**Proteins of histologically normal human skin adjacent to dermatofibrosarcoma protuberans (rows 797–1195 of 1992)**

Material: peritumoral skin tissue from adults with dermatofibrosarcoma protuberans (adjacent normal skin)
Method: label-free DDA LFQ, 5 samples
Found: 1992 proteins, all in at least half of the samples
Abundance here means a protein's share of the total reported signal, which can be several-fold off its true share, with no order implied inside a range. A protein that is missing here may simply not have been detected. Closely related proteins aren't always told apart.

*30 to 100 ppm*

| gene name | protein name |
| --- | --- |
| A0A1W2PNV4 | Actin-related protein 2/3 complex subunit 1A |
| AARS1 | Alanine--tRNA ligase, cytoplasmic |
| ABCA8 | ATP-binding cassette sub-family A member 8 |
| ABRACL | Costars family protein ABRACL |
| ACADM | Medium-chain specific acyl-CoA dehydrogenase, mitochondrial |
| ACOT1 | Acyl-coenzyme A thioesterase 1 |
| ACTL6A | Actin-like protein 6A |
| ACTR1A | Alpha-centractin |
| ADIRF | Adipogenesis regulatory factor |
| ADSS2 | Adenylosuccinate synthetase isozyme 2 |
| AFG3L2 | Mitochondrial inner membrane m-AAA protease component AFG3L2 |
| AGL | Glycogen debranching enzyme |
| AGRN | Agrin |
| AHCYL1 | S-adenosylhomocysteine hydrolase-like protein 1 |
| AIFM1 | Apoptosis-inducing factor 1, mitochondrial |
| AIMP1 | Aminoacyl tRNA synthase complex-interacting multifunctional protein 1 |
| AKAP12 | A-kinase anchor protein 12 |
| AKR1C3 | Aldo-keto reductase family 1 member C3 |
| ALAD | Delta-aminolevulinic acid dehydratase |
| ALDH3A1 | Aldehyde dehydrogenase, dimeric NADP-preferring |
| ALDH3A2 | Aldehyde dehydrogenase family 3 member A2 |
| ALDH6A1 | Methylmalonate-semialdehyde/malonate-semialdehyde dehydrogenase [acylating], mitochondrial |
| ALDOC | Fructose-bisphosphate aldolase C |
| ANG | Angiogenin |
| ANK2 | Ankyrin-2 |
| ANP32E | Acidic leucine-rich nuclear phosphoprotein 32 family member E |
| AOX1 | Aldehyde oxidase |
| AP2M1 | AP-2 complex subunit mu |
| APEH | Acylamino-acid-releasing enzyme |
| API5 | Apoptosis inhibitor 5 |
| ARCN1 | Coatomer subunit delta |
| ARL3 | ADP-ribosylation factor-like protein 3 |
| ARPC5 | Actin-related protein 2/3 complex subunit 5 |
| ASAH1 | Acid ceramidase |
| ASPH | Aspartyl/asparaginyl beta-hydroxylase |
| ATP2A2 | Sarcoplasmic/endoplasmic reticulum calcium ATPase 2 |
| ATP2B4 | Plasma membrane calcium-transporting ATPase 4 |
| ATP5F1C | ATP synthase F(1) complex subunit gamma, mitochondrial |
| ATP5ME | ATP synthase F(0) complex subunit e, mitochondrial |
| BASP1 | Brain acid soluble protein 1 |
| BCAP31 | B-cell receptor-associated protein 31 |
| BCAT2 | Branched-chain-amino-acid aminotransferase, mitochondrial |
| BIN1 | Myc box-dependent-interacting protein 1 |
| BLMH | Bleomycin hydrolase |
| BLVRA | Biliverdin reductase A |
| BPNT1 | 3'(2'),5'-bisphosphate nucleotidase 1 |
| BTF3 | Transcription factor BTF3 |
| C6 | Complement component C6 |
| C8G | Complement component C8 gamma chain |
| CALD1 | Caldesmon |
| CAPRIN1 | Caprin-1 |
| CBX1 | Chromobox protein homolog 1 |
| CCAR2 | Cell cycle and apoptosis regulator protein 2 |
| CD14 | Monocyte differentiation antigen CD14 |
| CD163 | Scavenger receptor cysteine-rich type 1 protein M130 |
| CD59 | CD59 glycoprotein |
| CD5L | CD5 antigen-like |
| CD9 | CD9 antigen |
| CDH13 | Cadherin-13 |
| CNN2 | Calponin-2 |
| CNN3 | Calponin-3 |
| CNP | 2',3'-cyclic-nucleotide 3'-phosphodiesterase |
| COL4A2 | Collagen alpha-2(IV) chain |
| COL5A3 | Collagen alpha-3(V) chain |
| COL6A6 | Collagen alpha-6(VI) chain |
| COL7A1 | Collagen alpha-1(VII) chain |
| COPS3 | COP9 signalosome complex subunit 3 |
| COPS6 | COP9 signalosome complex subunit 6 |
| COX5B | Cytochrome c oxidase subunit 5B, mitochondrial |
| CPN2 | Carboxypeptidase N subunit 2 |
| CPNE1 | Copine-1 |
| CPXM1 | Probable carboxypeptidase X1 |
| CRABP1 | Cellular retinoic acid-binding protein 1 |
| CREG1 | Protein CREG1 |
| CST3 | Cystatin-C |
| CTSB | Cathepsin B |
| CTSC | Dipeptidyl peptidase 1 |
| CTTN | Src substrate cortactin |
| CYB5B | Cytochrome b5 type B |
| CYB5R1 | NADH-cytochrome b5 reductase 1 |
| CYC1 | Cytochrome c1, heme protein, mitochondrial |
| CYFIP1 | Cytoplasmic FMR1-interacting protein 1 |
| CYRIB | CYFIP-related Rac1 interactor B |
| DARS1 | Aspartate--tRNA ligase, cytoplasmic |
| DAZAP1 | DAZ-associated protein 1 |
| DBNL | Drebrin-like protein |
| DCLK1 | Serine/threonine-protein kinase DCLK1 |
| DCXR | L-xylulose reductase |
| DDAH1 | N(G),N(G)-dimethylarginine dimethylaminohydrolase 1 |
| DDAH2 | Putative hydrolase DDAH2 |
| DDX6 | Probable ATP-dependent RNA helicase DDX6 |
| DHX15 | ATP-dependent RNA helicase DHX15 |
| DLAT | Dihydrolipoyllysine-residue acetyltransferase component of pyruvate dehydrogenase complex, mitochondrial |
| DNM1 | Dynamin-1 |
| DNM1L | Dynamin-1-like protein |
| DNPEP | Aspartyl aminopeptidase |
| DPP3 | Dipeptidyl peptidase 3 |
| DPP7 | Dipeptidyl peptidase 2 |
| DSG3 | Desmoglein-3 |
| DSTN | Destrin |
| DYNC1I2 | Cytoplasmic dynein 1 intermediate chain 2 |
| DYNC1LI1 | Cytoplasmic dynein 1 light intermediate chain 1 |
| DYNC1LI2 | Cytoplasmic dynein 1 light intermediate chain 2 |
| ECI1 | Enoyl-CoA delta isomerase 1, mitochondrial |
| EEA1 | Early endosome antigen 1 |
| EFTUD2 | 116 kDa U5 small nuclear ribonucleoprotein component |
| EIF2S1 | Eukaryotic translation initiation factor 2 subunit 1 |
| EIF2S3/EIF2S3B | Eukaryotic translation initiation factor 2 subunit 3 |
| EIF3A | Eukaryotic translation initiation factor 3 subunit A |
| EIF3C/EIF3CL | Eukaryotic translation initiation factor 3 subunit C |
| EIF3D | Eukaryotic translation initiation factor 3 subunit D |
| EIF3E | Eukaryotic translation initiation factor 3 subunit E |
| EIF3H | Eukaryotic translation initiation factor 3 subunit H |
| EIF3I | Eukaryotic translation initiation factor 3 subunit I |
| EIF3K | Eukaryotic translation initiation factor 3 subunit K |
| EIF3L | Eukaryotic translation initiation factor 3 subunit L |
| EIF3M | Eukaryotic translation initiation factor 3 subunit M |
| EIF4A3 | Eukaryotic initiation factor 4A-III |
| EIF4G1 | Eukaryotic translation initiation factor 4 gamma 1 |
| ELAVL1 | ELAV-like protein 1 |
| ENO2 | Gamma-enolase |
| ENOPH1 | Enolase-phosphatase E1 |
| EPB41L2 | Band 4.1-like protein 2 |
| ERLIN2 | Erlin-2 |
| ERO1A | ERO1-like protein alpha |
| ERP29 | Endoplasmic reticulum resident protein 29 |
| ESYT2 | Extended synaptotagmin-2 |
| ETFA | Electron transfer flavoprotein subunit alpha, mitochondrial |
| ETFB | Electron transfer flavoprotein subunit beta |
| ETHE1 | Persulfide dioxygenase ETHE1, mitochondrial |
| EWSR1 | RNA-binding protein EWS |
| FADS2 | Acyl-CoA 6-desaturase |
| FAM114A1 | Protein NOXP20 |
| FARSA | Phenylalanine--tRNA ligase alpha subunit |
| FKBP10 | Peptidyl-prolyl cis-trans isomerase FKBP10 |
| FKBP2 | Peptidyl-prolyl cis-trans isomerase FKBP2 |
| FKBP4 | Peptidyl-prolyl cis-trans isomerase FKBP4 |
| FKBP5 | Peptidyl-prolyl cis-trans isomerase FKBP5 |
| FLII | Protein flightless-1 homolog |
| FNTA | Protein farnesyltransferase/geranylgeranyltransferase type-1 subunit alpha |
| FUBP1 | Far upstream element-binding protein 1 |
| G3BP1 | Ras GTPase-activating protein-binding protein 1 |
| GALK1 | Galactokinase |
| GATM | Glycine amidinotransferase, mitochondrial |
| GBP1 | Guanylate-binding protein 1 |
| GCN1 | Stalled ribosome sensor GCN1 |
| GET3 | ATPase GET3 |
| GGH | Gamma-glutamyl hydrolase |
| GPD2 | Glycerol-3-phosphate dehydrogenase, mitochondrial |
| GPX1 | Glutathione peroxidase 1 |
| GSDMA | Gasdermin-A |
| GUSB | Beta-glucuronidase |
| H1-0 | Histone H1.0 |
| H1-5 | Histone H1.5 |
| H6PD | GDH/6PGL endoplasmic bifunctional protein |
| HACD3 | Very-long-chain (3R)-3-hydroxyacyl-CoA dehydratase 3 |
| HAGH | Hydroxyacylglutathione hydrolase, mitochondrial |
| HDHD2 | Haloacid dehalogenase-like hydrolase domain-containing protein 2 |
| HEBP2 | Heme-binding protein 2 |
| HEXA | Beta-hexosaminidase subunit alpha |
| HIBCH | 3-hydroxyisobutyryl-CoA hydrolase, mitochondrial |
| HINT2 | Adenosine 5'-monophosphoramidase HINT2 |
| HNRNPA0 | Heterogeneous nuclear ribonucleoprotein A0 |
| HNRNPH2 | Heterogeneous nuclear ribonucleoprotein H2 |
| HNRNPH3 | Heterogeneous nuclear ribonucleoprotein H3 |
| HNRNPL | Heterogeneous nuclear ribonucleoprotein L |
| HNRNPUL1 | Heterogeneous nuclear ribonucleoprotein U-like protein 1 |
| HPRT1 | Hypoxanthine-guanine phosphoribosyltransferase |
| HSDL2 | Hydroxysteroid dehydrogenase-like protein 2 |
| HUWE1 | E3 ubiquitin-protein ligase HUWE1 |
| HYOU1 | Hypoxia up-regulated protein 1 |
| IAH1 | Isoamyl acetate-hydrolyzing esterase 1 homolog |
| IARS2 | Isoleucine--tRNA ligase, mitochondrial |
| IGFALS | Insulin-like growth factor-binding protein complex acid labile subunit |
| IGHA2 | Immunoglobulin heavy constant alpha 2 |
| IGHD | Immunoglobulin heavy constant delta |
| IGKV1-27 | Immunoglobulin kappa variable 1-27 |
| IL18 | Interleukin-18 |
| ILF2 | Interleukin enhancer-binding factor 2 |
| ILVBL | 2-hydroxyacyl-CoA lyase 2 |
| IMPA2 | Inositol monophosphatase 2 |
| IMPDH2 | Inosine-5'-monophosphate dehydrogenase 2 |
| IPO5 | Importin-5 |
| ISLR | Immunoglobulin superfamily containing leucine-rich repeat protein |
| ISOC1 | Isochorismatase domain-containing protein 1 |
| ISOC2 | Isochorismatase domain-containing protein 2 |
| ITGA6 | Integrin alpha-6 |
| ITGAV | Integrin alpha-V |
| ITGB4 | Integrin beta-4 |
| ITIH3 | Inter-alpha-trypsin inhibitor heavy chain H3 |
| JCHAIN | Immunoglobulin J chain |
| KARS1 | Lysine--tRNA ligase |
| KHDRBS1 | KH domain-containing, RNA-binding, signal transduction-associated protein 1 |
| KLKB1 | Plasma kallikrein |
| KPNA4 | Importin subunit alpha-3 |
| KRT16 | Keratin, type I cytoskeletal 16 |
| KRT77 | Keratin, type II cytoskeletal 1b |
| LAMTOR5 | Ragulator complex protein LAMTOR5 |
| LANCL1 | Glutathione S-transferase LANCL1 |
| LASP1 | LIM and SH3 domain protein 1 |
| LBP | Lipopolysaccharide-binding protein |
| LGALS3BP | Galectin-3-binding protein |
| LIMA1 | LIM domain and actin-binding protein 1 |
| LONP1 | Lon protease homolog, mitochondrial |
| LPP | Lipoma-preferred partner |
| LRRC47 | Leucine-rich repeat-containing protein 47 |
| LRRC59 | Leucine-rich repeat-containing protein 59 |
| LYPD3 | Ly6/PLAUR domain-containing protein 3 |
| LYPLA1 | Acyl-protein thioesterase 1 |
| MAT2A | S-adenosylmethionine synthase isoform type-2 |
| MCAM | Cell surface glycoprotein MUC18 |
| MCFD2 | Multiple coagulation factor deficiency protein 2 |
| MFGE8 | Lactadherin |
| MGST1 | Microsomal glutathione S-transferase 1 |
| MOGS | Mannosyl-oligosaccharide glucosidase |
| MTCH2 | Mitochondrial carrier homolog 2 |
| MTHFD1 | C-1-tetrahydrofolate synthase, cytoplasmic |
| NAP1L4 | Nucleosome assembly protein 1-like 4 |
| NAPA | Alpha-soluble NSF attachment protein |
| NAPRT | Nicotinate phosphoribosyltransferase |
| NCKAP1 | Nck-associated protein 1 |
| NDUFA4 | Cytochrome c oxidase subunit NDUFA4 |
| NDUFA8 | NADH dehydrogenase [ubiquinone] 1 alpha subcomplex subunit 8 |
| NDUFA9 | NADH dehydrogenase [ubiquinone] 1 alpha subcomplex subunit 9, mitochondrial |
| NDUFAB1 | Acyl carrier protein, mitochondrial |
| NDUFS3 | NADH dehydrogenase [ubiquinone] iron-sulfur protein 3, mitochondrial |
| NDUFV1 | NADH dehydrogenase [ubiquinone] flavoprotein 1, mitochondrial |
| NDUFV2 | NADH dehydrogenase [ubiquinone] flavoprotein 2, mitochondrial |
| NES | Nestin |
| NIBAN1 | Protein Niban 1 |
| NIPSNAP3A | Protein NipSnap homolog 3A |
| NNMT | Nicotinamide N-methyltransferase |
| NNT | NAD(P) transhydrogenase, mitochondrial |
| NONO | Non-POU domain-containing octamer-binding protein |
| NOP56 | Nucleolar protein 56 |
| NPTN | Neuroplastin |
| NUCB2 | Nucleobindin-2 |
| NUDT5 | ADP-sugar pyrophosphatase |
| OTUB1 | Ubiquitin thioesterase OTUB1 |
| OXCT1 | Succinyl-CoA:3-ketoacid coenzyme A transferase 1, mitochondrial |
| PABPN1 | Polyadenylate-binding protein 2 |
| PAFAH1B1 | Platelet-activating factor acetylhydrolase IB subunit beta |
| PAICS | Bifunctional phosphoribosylaminoimidazole carboxylase/phosphoribosylaminoimidazole succinocarboxamide synthetase |
| PALLD | Palladin |
| PC | Pyruvate carboxylase, mitochondrial |
| PCBP2 | Poly(rC)-binding protein 2 |
| PDGFRB | Platelet-derived growth factor receptor beta |
| PDHB | Pyruvate dehydrogenase E1 component subunit beta, mitochondrial |
| PDLIM7 | PDZ and LIM domain protein 7 |
| PEPD | Xaa-Pro dipeptidase |
| PFKM | ATP-dependent 6-phosphofructokinase, muscle type |
| PFKP | ATP-dependent 6-phosphofructokinase, platelet type |
| PHPT1 | 14 kDa phosphohistidine phosphatase |
| PICALM | Phosphatidylinositol-binding clathrin assembly protein |
| PIN1 | Peptidyl-prolyl cis-trans isomerase NIMA-interacting 1 |
| PKP3 | Plakophilin-3 |
| PLIN4 | Perilipin-4 |
| PM20D1 | N-fatty-acyl-amino acid synthase/hydrolase PM20D1 |
| PML | Protein PML |
| PMVK | Phosphomevalonate kinase |
| POGLUT3 | Protein O-glucosyltransferase 3 |
| PON1 | Serum paraoxonase/arylesterase 1 |
| PPA2 | Inorganic pyrophosphatase 2, mitochondrial |
| PPM1A | Protein phosphatase 1A |
| PPP1R7 | Protein phosphatase 1 regulatory subunit 7 |
| PPP2CA | Serine/threonine-protein phosphatase 2A catalytic subunit alpha isoform |
| PPP2R2A | Serine/threonine-protein phosphatase 2A 55 kDa regulatory subunit B alpha isoform |
| PPP3CA | Protein phosphatase 3 catalytic subunit alpha |
| PPT1 | Palmitoyl-protein thioesterase 1 |
| PREP | Prolyl endopeptidase |
| PRKACA | cAMP-dependent protein kinase catalytic subunit alpha |
| PROS1 | Vitamin K-dependent protein S |
| PRPF8 | Pre-mRNA-processing-splicing factor 8 |
| PRPS2 | Ribose-phosphate pyrophosphokinase 2 |
| PSAT1 | Phosphoserine aminotransferase |
| PSMA4 | Proteasome subunit alpha type-4 |
| PSMB1 | Proteasome subunit beta type-1 |
| PSMB4 | Proteasome subunit beta type-4 |
| PSMC1 | 26S proteasome regulatory subunit 4 |
| PSMC4 | 26S proteasome regulatory subunit 6B |
| PSMC5 | 26S proteasome regulatory subunit 8 |
| PSMC6 | 26S proteasome regulatory subunit 10B |
| PSMD5 | 26S proteasome non-ATPase regulatory subunit 5 |
| PTGES2 | Prostaglandin E synthase 2 |
| PTGIS | Prostacyclin synthase |
| PTMS | Parathymosin |
| PTPN6 | Tyrosine-protein phosphatase non-receptor type 6 |
| PURA | Transcriptional activator protein Pur-alpha |
| QARS1 | Glutamine--tRNA ligase |
| RAB35 | Ras-related protein Rab-35 |
| RAB5A | Ras-related protein Rab-5A |
| RALB | Ras-related protein Ral-B |
| RANBP1 | Ran-specific GTPase-activating protein |
| RARS1 | Arginine--tRNA ligase, cytoplasmic |
| RBBP4 | Histone-binding protein RBBP4 |
| RCC2 | Protein RCC2 |
| RNASE1 | Ribonuclease pancreatic |
| RO60 | RNA-binding protein RO60 |
| RPA1 | Replication protein A 70 kDa DNA-binding subunit |
| RPA2 | Replication protein A 32 kDa subunit |
| RPA3 | Replication protein A 14 kDa subunit |
| RPL14 | Large ribosomal subunit protein eL14 |
| RPL15 | Large ribosomal subunit protein eL15 |
| RPL18 | Large ribosomal subunit protein eL18 |
| RPL23 | Large ribosomal subunit protein uL14 |
| RPL23A | Large ribosomal subunit protein uL23 |
| RPL30 | Large ribosomal subunit protein eL30 |
| RPL6 | Large ribosomal subunit protein eL6 |
| RPS10 | Small ribosomal subunit protein eS10 |
| RPS14 | Small ribosomal subunit protein uS11 |
| RPS20 | Small ribosomal subunit protein uS10 |
| RPS25 | Small ribosomal subunit protein eS25 |
| RPS8 | Small ribosomal subunit protein eS8 |
| RPS9 | Small ribosomal subunit protein uS4 |
| RSU1 | Ras suppressor protein 1 |
| RTRAF | RNA transcription, translation and transport factor protein |
| RUVBL1 | RuvB-like 1 |
| S100A16 | Protein S100-A16 |
| S100A8 | Protein S100-A8 |
| SAE1 | SUMO-activating enzyme subunit 1 |
| SAR1A | Small COPII coat GTPase SAR1A |
| SCARB2 | Lysosome membrane protein 2 |
| SCFD1 | Sec1 family domain-containing protein 1 |
| SCP2 | Sterol carrier protein 2 |
| SDHB | Succinate dehydrogenase [ubiquinone] iron-sulfur subunit, mitochondrial |
| SEC22B | Vesicle-trafficking protein SEC22b |
| SEC31A | Protein transport protein Sec31A |
| SEPTIN8 | Septin-8 |
| SERBP1 | SERPINE1 mRNA-binding protein 1 |
| SERPINA12 | Serpin A12 |
| SERPINA7 | Thyroxine-binding globulin |
| SERPINB6 | Serpin B6 |
| SF3A3 | Splicing factor 3A subunit 3 |
| SF3B1 | Splicing factor 3B subunit 1 |
| SF3B3 | Splicing factor 3B subunit 3 |
| SH3BGRL | Adapter SH3BGRL |
| SH3GLB2 | Endophilin-B2 |
| SKP1 | S-phase kinase-associated protein 1 |
| SLC25A11 | Mitochondrial 2-oxoglutarate/malate carrier protein |
| SLC25A3 | Solute carrier family 25 member 3 |
| SLC25A5 | ADP/ATP translocase 2 |
| SNRPD1 | Small nuclear ribonucleoprotein Sm D1 |
| SNX1 | Sorting nexin-1 |
| SNX2 | Sorting nexin-2 |
| SORD | Sorbitol dehydrogenase |
| SQOR | Sulfide:quinone oxidoreductase, mitochondrial |
| SRI | Sorcin |
| SRPX | Sushi repeat-containing protein SRPX |
| SRSF1 | Serine/arginine-rich splicing factor 1 |
| SSR1 | Translocon-associated protein subunit alpha |
| STAT1 | Signal transducer and activator of transcription 1-alpha/beta |
| STT3A | Dolichyl-diphosphooligosaccharide--protein glycosyltransferase subunit STT3A |
| SUB1 | Activated RNA polymerase II transcriptional coactivator p15 |
| SUCLA2 | Succinate--CoA ligase [ADP-forming] subunit beta, mitochondrial |
| SUN2 | SUN domain-containing protein 2 |
| SURF4 | Surfeit locus protein 4 |
| SUSD2 | Sushi domain-containing protein 2 |
| SYPL1 | Synaptophysin-like protein 1 |
| TGFB1I1 | Transforming growth factor beta-1-induced transcript 1 protein |
| TGM3 | Protein-glutamine gamma-glutamyltransferase E |
| THBS3 | Thrombospondin-3 |
| THY1 | Thy-1 membrane glycoprotein |
| TINAGL1 | Tubulointerstitial nephritis antigen-like |
| TKFC | Triokinase/FMN cyclase |
| TLN2 | Talin-2 |
| TM9SF2 | Transmembrane 9 superfamily member 2 |
| TMED10 | Transmembrane emp24 domain-containing protein 10 |
| TMPO | Lamina-associated polypeptide 2, isoform alpha |
| TOM1 | Target of Myb1 membrane trafficking protein |
| TOMM70 | Mitochondrial import receptor subunit TOM70 |
| TPD52L2 | Tumor protein D54 |
| TPR | Nucleoprotein TPR |
| TPT1 | Translationally-controlled tumor protein |
| TRIM25 | E3 ubiquitin/ISG15 ligase TRIM25 |
| TTLL12 | Tubulin--tyrosine ligase-like protein 12 |
| TWF2 | Twinfilin-2 |
| TXN2 | Thioredoxin, mitochondrial |
| TXNDC17 | Thioredoxin domain-containing protein 17 |
| TXNL1 | Thioredoxin-like protein 1 |
| U2AF2 | Splicing factor U2AF 65 kDa subunit |
| UBA6 | Ubiquitin-like modifier-activating enzyme 6 |
| UBE2I | SUMO-conjugating enzyme UBC9 |
| UCHL1 | Ubiquitin carboxyl-terminal hydrolase isozyme L1 |
| UGDH | UDP-glucose 6-dehydrogenase |
| UPF1 | Regulator of nonsense transcripts 1 |
| USO1 | General vesicular transport factor p115 |
| USP14 | Ubiquitin carboxyl-terminal hydrolase 14 |
| VARS1 | Valine--tRNA ligase |
| VASN | Vasorin |
| VBP1 | Prefoldin subunit 3 |
| VPS13C | Intermembrane lipid transfer protein VPS13C |
| VPS26A | Vacuolar protein sorting-associated protein 26A |
| VPS29 | Vacuolar protein sorting-associated protein 29 |
| VWA1 | von Willebrand factor A domain-containing protein 1 |
| VWA5A | von Willebrand factor A domain-containing protein 5A |
| WARS1 | Tryptophan--tRNA ligase, cytoplasmic |
| XPNPEP1 | Xaa-Pro aminopeptidase 1 |
| YKT6 | Synaptobrevin homolog YKT6 |
| ZYX | Zyxin |